PIP1-8 Aquaporin PIP1-8 in Glycine max

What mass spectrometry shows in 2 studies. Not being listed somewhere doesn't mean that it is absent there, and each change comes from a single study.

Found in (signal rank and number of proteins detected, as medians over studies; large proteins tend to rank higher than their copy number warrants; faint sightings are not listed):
radicle [#1500 of 3100 (1 study)]
root [#2100 of 5500 (1 study)]

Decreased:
radicles of germinating soybean seeds | 50 mM CaCl2 vs water | 5.1× (n=3)